## PSCA (Prostate stem cell antigen) in Sus scrofa [A0A287AMR3]

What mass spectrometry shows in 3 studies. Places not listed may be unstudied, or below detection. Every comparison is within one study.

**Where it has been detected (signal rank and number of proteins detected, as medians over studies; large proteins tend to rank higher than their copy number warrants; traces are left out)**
stomach fundus  no. 240 of 2400 (1 study)
lung  no. 2900 of 4600 (1 study)

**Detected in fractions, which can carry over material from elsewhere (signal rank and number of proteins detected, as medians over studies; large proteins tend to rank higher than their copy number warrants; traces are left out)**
gastric parietal cells, tubulovesicles  no. 6 of 2400 (1 study)
gastric parietal cells, stimulation-associated vesicles  no. 9 of 2400 (1 study)